**SCAF1, Splicing factor, arginine/serine-rich 19, Homo sapiens (entries 1 to 259 of 518)**

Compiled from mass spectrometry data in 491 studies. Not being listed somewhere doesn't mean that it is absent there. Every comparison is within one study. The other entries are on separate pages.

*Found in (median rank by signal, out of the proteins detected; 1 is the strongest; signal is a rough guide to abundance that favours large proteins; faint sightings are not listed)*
- articular chondrocytes | #540 of 7200 (1 study)
- iPSC-derived retinal pigment epithelium | #990 of 7600 (1 study)
- embryoid bodies | #1000 of 7200 (1 study)
- patient-derived glioblastoma cells | #800 of 4100 (1 study)
- D283 Med cells | #1300 of 9600 (1 study)
- tumor | #1400 of 6200 (1 study)
- B cells | #1200 of 4900 (2 studies, 1100 to 1300)
- breast | #1400 of 6600 (2 studies, 600 to 2200)
- CD4+ T cells | #1600 of 7700 (1 study)
- NBL-S cells | #1200 of 3900 (1 study)
- Flp-In T-REx 293 cells | #1800 of 8300 (1 study)
- H460 cells | #1700 of 6500 (1 study)
- BT-20 cells | #1900 of 8100 (1 study)
- iPSC-derived neuronal cells | #1900 of 7600 (1 study)
- HFFF-TERT fibroblasts (Homo sapiens with human cytomegalovirus) | #1800 of 7300 (1 study)
- JJN-3 cells | #2000 of 8400 (1 study)
- SUM159PT cells | #1900 of 6800 (2 studies, 1700 to 2100)
- pancreatic neuroendocrine neoplasm | #1900 of 7000 (1 study)
- HLE-B3 cells | #1600 of 4600 (1 study)
- Hs 578T cells | #1800 of 5600 (2 studies, 1500 to 2000)
- A549 cells (Homo sapiens with Simian adenovirus Y25 with Severe acute respiratory syndrome coronavirus 2) | #1900 of 6400 (1 study)
- pericytes (Homo sapiens with Severe acute respiratory syndrome coronavirus 2) | #1900 of 6500 (1 study)
- foreskin fibroblasts | #2100 of 7200 (1 study)
- kidney organoids | #1500 of 3800 (2 studies, 1300 to 1700)
- N/TERT-1 keratinocytes | #2100 of 6900 (1 study)
- T-ALL cells | #2100 of 7500 (1 study)
- MCF7 and T47D cells | #2200 of 7400 (1 study)
- TEX cells | #2100 of 6800 (1 study)
- VL-17A cells | #2000 of 6100 (1 study)
- 1BR3-hTERT cells | #2200 of 7400 (1 study)
- NCI-H929 cells | #2400 of 8500 (1 study)
- NALM-6 cells | #2400 of 8100 (1 study)
- SW1990 cells | #2300 of 7000 (1 study)
- pancreas | #2000 of 5400 (2 studies, 1300 to 2700)
- pericytes (Homo sapiens with Human immunodeficiency virus 1 with Severe acute respiratory syndrome coronavirus 2) | #2200 of 6500 (1 study)
- DKFZ-BT66 cells | #2100 of 5700 (1 study)
- MD55A3 cells | #2400 of 7700 (1 study)
- NLF cells | #1700 of 3600 (1 study)
- HT-29 cells | #2400 of 7500 (5 studies, 690 to 2900)
- HT-1080 cells | #2600 of 8500 (2 studies, 2400 to 2800)
- H1792 cells | #1500 of 2900 (1 study)
- MEL202 R625G-DEG cells | #2500 of 7900 (1 study)
- HaCaT cells (Homo sapiens with Human alphaherpesvirus 1) | #2200 of 5800 (1 study)
- KYSE-270 cells | #2600 of 8300 (1 study)
- iPSC-derived cardiac cells | #2400 of 6800 (1 study)
- COR-L24 cells | #2700 of 8500 (1 study)
- LNCaP AI cells | #2400 of 6700 (1 study)
- AsPC-1 cells | #2400 of 6700 (1 study)
- U-937 cells | #2300 of 5800 (5 studies, 1800 to 3700)
- A-498 cells | #2600 of 7400 (1 study)
- Huh7 cells (Homo sapiens with MERS coronavirus) | #2500 of 6900 (1 study)
- mesenchymal stem cells | #2500 of 6900 (2 studies, 1600 to 3400)
- iPSC-derived neural cells | #2800 of 8300 (1 study)
- RC-K8 cells | #2700 of 7800 (1 study)
- OPM-2 cells | #2900 of 8100 (1 study)
- fibroblasts (Homo sapiens with Murine respirovirus) | #2700 of 7300 (1 study)
- SH-SY5Y cells | #2800 of 7500 (11 studies, middle half 2300 to 3000)
- neurons | #2400 of 5800 (1 study)
- ovarian clear cell carcinoma cells | #2500 of 6100 (1 study)
- LP-1 cells | #2900 of 8100 (1 study)
- lymphoma cell lines | #3100 of 9100 (1 study)
- Hep3B2.1-7 cells | #2600 of 6600 (1 study)
- K562 cells | #2700 of 6900 (17 studies, middle half 2300 to 3200)
- T-REx-293 cells | #3100 of 8900 (1 study)
- low-grade serous ovarian cancer cells | #1900 of 3400 (1 study)
- SEM cells | #3000 of 8100 (1 study)
- A549 cells (Homo sapiens with Severe acute respiratory syndrome coronavirus 2) | #2600 of 6000 (2 studies, 2400 to 2700)
- Expi293F cells | #1900 of 3400 (1 study)
- colon cancer cells | #2600 of 6100 (1 study)
- TT cells | #3000 of 8100 (1 study)
- iPSC-derived neurons | #3000 of 8100 (3 studies, 1600 to 4800)
- HEK293 cells | #2800 of 7100 (30 studies, middle half 2100 to 3900)
- HFFF-TERT fibroblasts | #2800 of 6900 (2 studies, 2600 to 2900)
- pericytes | #2700 of 6500 (1 study)
- neural stem cells | #3100 of 8400 (2 studies, 2800 to 3400)
- CD34+ hematopoietic stem/progenitor cells | #2800 of 7000 (1 study)
- MAST109 cells | #3200 of 8700 (1 study)
- Flp-In 293 cells | #3000 of 7700 (1 study)
- U2OS cells | #2900 of 7000 (8 studies, middle half 2800 to 3300)
- OV231 cells | #2900 of 7200 (1 study)
- KBM-7 cells | #3000 of 7500 (1 study)
- LM2 cells | #2900 of 7400 (1 study)
- HFFF-TERT fibroblasts (Homo sapiens with Vaccinia virus) | #2900 of 6900 (2 studies, 2700 to 3000)
- OCI cells | #1800 of 2900 (1 study)
- HAP1 cells | #2900 of 7100 (9 studies, middle half 2400 to 3400)
- VCaP cells | #2700 of 6300 (2 studies, 2700 to 2800)
- naive T cells | #2600 of 5400 (1 study)
- NB1 cells | #3200 of 8300 (2 studies, 3000 to 3300)
- MCF7 cells | #2900 of 7000 (12 studies, middle half 2000 to 4300)
- Huh7 cells | #3000 of 7500 (8 studies, middle half 2900 to 3700)
- KCNR cells | #3200 of 8700 (1 study)
- cerebral organoids | #3000 of 7500 (3 studies, 2300 to 4800)
- fibroblasts | #3000 of 7300 (3 studies, 2800 to 4300)
- 1321N1 cells | #3600 of 11000 (1 study)
- MDA-MB-231 cells | #2800 of 6200 (17 studies, middle half 2400 to 3400)
- skin tumor | #2800 of 6500 (1 study)
- RD cells | #3100 of 7700 (2 studies, 2500 to 3600)
- Huh7 cells (Homo sapiens with Severe acute respiratory syndrome coronavirus 2) | #3100 of 7600 (1 study)
- A673 cells | #2700 of 5900 (2 studies, 1600 to 3800)
- OVCAR-8 cells | #2900 of 6600 (1 study)
- double-positive cells | #2700 of 5800 (1 study)
- HFFF-TERT fibroblasts (Homo sapiens with Human betaherpesvirus 5) | #3200 of 7800 (1 study)
- BT-549 cells | #3000 of 7000 (3 studies, 2300 to 4600)
- HEK293T cells | #2900 of 6300 (25 studies, middle half 2600 to 3500)
- SK-MEL-147 cells | #3200 of 8000 (1 study)
- ARPE-19 cells | #3300 of 8300 (1 study)
- bone marrow plasma cells | #2600 of 4900 (2 studies, 2400 to 2700)
- cultured breast cell line | #3000 of 6900 (1 study)
- A375 cells | #3100 of 7400 (6 studies, 1600 to 4000)
- 293T cells | #3200 of 7600 (1 study)
- 293T cells (Homo sapiens with Severe acute respiratory syndrome coronavirus 2) | #3200 of 7600 (1 study)
- U1 cells (Homo sapiens with Human immunodeficiency virus 1) | #3000 of 6400 (1 study)
- THP-1 macrophages (Homo sapiens with Vaccinia virus) | #3100 of 7200 (1 study)
- SK-N-SH cells (Homo sapiens with Severe acute respiratory syndrome coronavirus 2) | #2500 of 4600 (1 study)
- DAOY cells | #3100 of 7000 (1 study)
- monocyte-derived macrophages | #2800 of 5500 (2 studies, 2700 to 2800)
- low-grade serous ovarian carcinoma cell lines | #2800 of 5500 (1 study)
- iPSC-derived cardiomyocytes | #3400 of 8500 (2 studies, 2800 to 4100)
- HEK293T cells (Homo sapiens with Severe acute respiratory syndrome coronavirus 2) | #2700 of 5200 (1 study)
- neural progenitor cells | #3200 of 7300 (3 studies, 3200 to 4200)
- SNU-423 cells | #3000 of 6600 (1 study)
- HCCLM3 cells | #2900 of 5800 (1 study)
- induced pluripotent stem cells | #3300 of 7800 (11 studies, middle half 3100 to 4500)
- OVCAR-3 cells | #3500 of 8700 (2 studies, 3100 to 3800)
- MDA-MB-468 cells | #3100 of 6700 (3 studies, 2700 to 3800)
- Mast97 cells | #3500 of 8700 (1 study)
- A549 cells | #3200 of 7400 (15 studies, middle half 2700 to 4100)
- AMO-1 cells | #2400 of 3900 (2 studies, 1700 to 3000)
- MIA PaCa-2 cells | #3000 of 6100 (7 studies, 2300 to 4700)
- astrocytes (Homo sapiens with Human immunodeficiency virus 1 with Severe acute respiratory syndrome coronavirus 2) | #2800 of 5600 (1 study)
- Caco-2 cells (Homo sapiens with Severe acute respiratory syndrome coronavirus 2) | #3000 of 6100 (2 studies, 2200 to 3700)
- BE(2)-C cells | #3300 of 7400 (1 study)
- KMS-34 cells | #2600 of 4700 (1 study)
- exocrine pancreas parenchyma | #3000 of 5900 (1 study)
- LM3 cells | #2800 of 5300 (1 study)
- BLM cells | #3400 of 7700 (1 study)
- THP-1 cells | #3000 of 6000 (9 studies, middle half 2400 to 4000)
- retinal pigment epithelium | #3300 of 7100 (1 study)
- PEO1 cells | #3100 of 6300 (1 study)
- SeAx cells | #2300 of 3500 (1 study)
- gastric cancer cell lines | #3400 of 7500 (1 study)
- prostate cancer organoids | #3300 of 7100 (1 study)
- BeWo b30 cells | #2300 of 3300 (1 study)
- SU.86.86 cells | #3500 of 7900 (1 study)
- HFFF2 cells (Homo sapiens with Human betaherpesvirus 5) | #3300 of 6800 (1 study)
- SK-MEL-28 cells | #4200 of 11000 (1 study)
- BT-474 cells | #3400 of 7300 (2 studies, 2800 to 4100)
- CD4+CCR6+ T cells | #2800 of 5000 (1 study)
- memory T cells | #3000 of 5500 (1 study)
- MOLT-4 cells | #3000 of 5600 (2 studies, 2600 to 3400)
- SW620 cells | #3500 of 7300 (2 studies, 3100 to 3800)
- Kasumi-1 cells | #2700 of 4500 (3 studies, 2700 to 3300)
- DLD-1 cells | #3900 of 9300 (2 studies, 3500 to 4300)
- MM.1S cells | #3300 of 6800 (5 studies, 3000 to 4400)
- pancreatic stroma | #3000 of 5300 (1 study)
- telencephalic organoids | #3100 of 5900 (1 study)
- AML cells | #3200 of 6000 (3 studies, 3000 to 3800)
- HaCaT cells | #3700 of 8400 (3 studies, 2300 to 4200)
- urothelial cells (Homo sapiens with BK polyomavirus) | #3600 of 7500 (1 study)
- RH36 cells | #2700 of 4300 (1 study)
- imBMEP-A cells | #2400 of 3500 (1 study)
- A549 cells (Homo sapiens with Influenza A virus) | #3800 of 8600 (3 studies, 1500 to 4900)
- SNU-C5 cells (Homo sapiens with Escherichia coli) | #3900 of 9100 (1 study)
- HL-60 cells | #3100 of 5600 (2 studies, 2900 to 3300)
- astrocytes (Homo sapiens with Severe acute respiratory syndrome coronavirus 2) | #3100 of 5600 (1 study)
- HCT116 cells | #3400 of 6700 (15 studies, middle half 2300 to 3600)
- K029A cells | #3400 of 6600 (1 study)
- LS180 cells | #4400 of 11000 (1 study)
- SW480 cells | #3500 of 6900 (7 studies, 2300 to 5200)
- lentoid bodies | #3900 of 8700 (1 study)
- urothelial cells | #3600 of 7500 (1 study)
- PNT1A cells | #3100 of 5300 (1 study)
- cancer cell lines | #3500 of 6900 (2 studies, 3400 to 3600)
- A431 cells | #3700 of 8000 (2 studies)
- colon organoids | #3600 of 7500 (1 study)
- prostate cancer cells | #4100 of 9600 (1 study)
- testis | #3200 of 5700 (1 study)
- RCC4 cells | #3400 of 6300 (1 study)
- CHME3 cells | #2600 of 3800 (1 study)
- Caco-2 cells | #3600 of 7100 (2 studies, 3400 to 3800)
- SET-2 cells | #3300 of 5900 (1 study)
- SNU-C5 cells | #3800 of 8000 (1 study)
- embryonic stem cells | #3600 of 7200 (5 studies, 2500 to 4700)
- medulloblastoma tumor | #3900 of 8300 (1 study)
- TIG-3 cells | #3500 of 6700 (1 study)
- A549-hACE2 cells (Homo sapiens with Severe acute respiratory syndrome coronavirus 2) | #3500 of 6700 (1 study)
- Calu-3 cells (Homo sapiens with Severe acute respiratory syndrome coronavirus 2) | #3700 of 7400 (3 studies, 3400 to 4100)
- Jurkat cells | #3700 of 7600 (6 studies, 3400 to 5000)
- HSMM-C3 cells | #2800 of 4100 (1 study)
- hTERT RPE-1 cells | #3800 of 7800 (2 studies, 2400 to 5200)
- kidney tubular epithelial cells | #4100 of 9200 (1 study)
- pluripotent stem cell-derived neurons | #2800 of 4100 (1 study)
- A549-hACE2 cells | #3600 of 6700 (1 study)
- MV4-11 cells | #3500 of 6700 (4 studies, 1600 to 5100)
- OCI-Ly1 cells | #3900 of 7900 (1 study)
- Calu-3 cells | #3800 of 7400 (2 studies, 3200 to 4300)
- lung | #4300 of 9800 (2 studies, 3700 to 4900)
- THP-1 macrophages | #3500 of 6300 (2 studies, 3300 to 3700)
- SK-N-BE(2) cells | #3300 of 5600 (1 study)
- medulloblastoma | #3800 of 7700 (2 studies)
- cortical organoids | #3200 of 5500 (2 studies, 3000 to 3500)
- ovarian tumor | #3900 of 8100 (2 studies, 3500 to 4400)
- 22Rv1 cells | #3500 of 6300 (4 studies, 2400 to 4100)
- glioblastoma cells | #4100 of 8700 (2 studies, 2600 to 5600)
- induced neurons | #3800 of 7600 (3 studies, 3400 to 4100)
- RPMI-8226 cells | #3500 of 6200 (2 studies, 2900 to 4000)
- EOL-1 cells | #3400 of 5900 (1 study)
- fibroblasts (Homo sapiens with Human betaherpesvirus 5) | #3700 of 6900 (1 study)
- PSN1 cells | #4200 of 8900 (1 study)
- HEL92.1.7 cells | #3400 of 5800 (1 study)
- MelJuSo cells | #3600 of 6700 (1 study)
- HFFF2 cells | #3600 of 6700 (1 study)
- renal proximal tubular epithelial cells | #3900 of 7500 (1 study)
- renal proximal tubular epithelial cells (Homo sapiens with BK polyomavirus) | #3900 of 7500 (1 study)
- HUVEC | #4100 of 8500 (3 studies, 3400 to 4300)
- Panc 10.05 cells | #3300 of 5500 (1 study)
- OCI-AML2 cells | #3300 of 5200 (2 studies, 2800 to 3700)
- HPAC cells | #3500 of 6100 (1 study)
- A549 cells (Homo sapiens with Influenza B virus) | #3300 of 5300 (1 study)
- A549-ACE2 cells (Homo sapiens with Severe acute respiratory syndrome coronavirus 2) | #3400 of 5700 (3 studies, 2700 to 3800)
- KG-1a cells | #3500 of 6000 (1 study)
- T cells | #3000 of 4400 (1 study)
- Capan-2 cells | #3200 of 4900 (1 study)
- pancreatic cancer cells | #3600 of 6300 (3 studies, 2500 to 3700)
- head and neck squamous cell carcinoma tumor | #4400 of 9200 (1 study)
- oral squamous cell carcinoma | #3100 of 4600 (1 study)
- aortic endothelial cells | #4200 of 8600 (1 study)
- OCI-AML3 cells | #3300 of 5200 (2 studies, 2900 to 3700)
- Ishikawa cells | #3800 of 6800 (1 study)
- GAMG cells | #3900 of 7400 (1 study)
- ML-2 cells | #3500 of 5800 (1 study)
- GSC456 glioblastoma stem cells | #3800 of 7000 (1 study)
- A549 cells (Homo sapiens with Human adenovirus C serotype 5) | #3400 of 5600 (1 study)
- LPS141 cells | #3800 of 6600 (1 study)
- EA.hy926 cells | #4100 of 7900 (2 studies, 3900 to 4300)
- iPSC-derived astrocytes (Homo sapiens with JC polyomavirus) | #4000 of 7600 (1 study)
- NCI-H1568 cells | #3900 of 7200 (1 study)
- MCF10A cells | #3900 of 7300 (4 studies, 3100 to 4900)
- HepG2 cells | #4100 of 7800 (9 studies, middle half 3600 to 5000)
- Ramos cells | #3400 of 5400 (2 studies, 2400 to 4400)
- IMR-90 cells | #4000 of 7500 (1 study)
- SIG-M5 cells | #3600 of 5800 (1 study)
- colorectal cancer organoids | #3700 of 6400 (1 study)
- trophectoderm-like cells | #4300 of 8600 (1 study)
- SaOS-2 cells | #3400 of 5400 (2 studies, 2500 to 4300)
- T47D cells | #3600 of 5800 (2 studies, 2400 to 4800)
- astrocytes | #3500 of 5600 (1 study)
- lung microvascular endothelial cells | #3200 of 4600 (1 study)
- giant cell tumor of bone cells | #4000 of 7000 (1 study)
- A549-ACE2 cells | #3500 of 5700 (3 studies, 2700 to 3900)
- H9 embryonic stem cells | #3200 of 4600 (1 study)
- NCI-H1975 cells | #4200 of 7900 (1 study)
- proximal tubular epithelial cells | #3800 of 6400 (1 study)
- mammary xenograft tumor (Homo sapiens with Mus musculus) | #4200 of 8100 (1 study)
- PL-21 cells | #3600 of 5700 (1 study)
- Mono-Mac-6 cells | #3700 of 6000 (1 study)
- cultured cancer cells | #4300 of 8300 (1 study)
- peripheral blood leukemia cells | #3600 of 5700 (2 studies, 3500 to 3700)
- MM6 cells | #3700 of 5900 (1 study)